== Arabidopsis thaliana 3-oxo-Delta(4,5)-steroid 5-beta-reductase (VEP1) ==

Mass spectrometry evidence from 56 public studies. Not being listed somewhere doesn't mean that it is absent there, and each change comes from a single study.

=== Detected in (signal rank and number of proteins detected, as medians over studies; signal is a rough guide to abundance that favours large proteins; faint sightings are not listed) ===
root [#470 of 4800 (7 studies, 260 to 930)]
cell suspension culture [#890 of 4800 (1 study)]
seed [#550 of 1400 (3 studies, 430 to 590)]
leaf epidermis [#900 of 3700 (1 study)]
cultured cells [#1100 of 5100 (2 studies, 760 to 1400)]
seedling [#1100 of 4000 (19 studies, middle half 890 to 1300)]
shoot [#1200 of 4400 (5 studies, 400 to 1700)]
whole plant [#1200 of 4600 (5 studies, 710 to 4900)]
dry seed [#990 of 2800 (1 study)]
leaf [#1000 of 2600 (9 studies, middle half 810 to 1300)]
leaf epidermis (Arabidopsis thaliana with Fusarium graminearum) [#1300 of 3600 (1 study)]
rosette [#1200 of 3100 (4 studies, 930 to 1300)]
seedling (Arabidopsis thaliana with Actinacidiphila bryophytorum) [#1100 of 2400 (1 study)]
seedling (Arabidopsis thaliana with Actinacidiphila cocklensis) [#1200 of 2400 (1 study)]

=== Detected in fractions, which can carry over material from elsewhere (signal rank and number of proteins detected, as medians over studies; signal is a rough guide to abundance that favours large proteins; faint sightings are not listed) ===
hypocotyl, cytosol [#200 of 2900 (1 study)]
seed, monosomes [#620 of 6300 (1 study)]
cotyledon, soluble fraction [#420 of 1800 (1 study)]
cell suspension culture, soluble fraction [#780 of 6000 (1 study)]
seed, polysomes [#1000 of 5300 (1 study)]

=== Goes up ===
Cvi-0 vs Col-0, imbibed seeds, monosomal fraction [seeds of Arabidopsis thaliana accession Cvi-0 vs seeds of Arabidopsis thaliana accession Col-0]: 4.2-fold (n=3)
150 mM NaCl for 2 days vs untreated, in Col-0 [seedlings of Arabidopsis thaliana Col-0]: 2-fold (n=3)
lincomycin vs untreated, in gun1-102 mutant [6-day-old Arabidopsis thaliana gun1-102 mutant seedlings]: 1.9-fold (n=3)
var1-1 mutant vs wild type, under cold stress at 12 °C [whole Arabidopsis thaliana plants]: 1.5-fold (n=3)
nitrogen starvation vs control with nitrogen [Arabidopsis thaliana Col-0 plants]: 2-fold (n=4)
nitrogen starvation vs control with nitrogen, in atg5 knockout [Arabidopsis thaliana plants]: 2.4-fold (n=4)
nitrogen starvation vs control with nitrogen, in atg7 knockout [Arabidopsis thaliana plants]: 2.1-fold (n=4)
nitrogen starvation vs control with nitrogen, in atg8 nine-gene mutant [Arabidopsis thaliana plants]: 2.2-fold (n=4)

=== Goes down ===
phosphate vs phosphate-starved [Arabidopsis thaliana suspension cell cultures]: 1.6-fold (n=4)
48 h vs 26 h after imbibition [seeds of Arabidopsis thaliana Col-0]: 3.4-fold (n=3)

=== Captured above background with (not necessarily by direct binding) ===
YFP-PAD4 pull-down vs YFP alone [GFP-trap pull-downs from rosette leaves of Arabidopsis thaliana 6 h after Pf0-1 avrRps4 infiltration]: 4.5-fold (n=4)
SAG101-YFP pull-down vs YFP alone [GFP-trap pull-downs from rosette leaves of Arabidopsis thaliana 6 h after Pf0-1 avrRps4 infiltration]: 2.8-fold (n=4)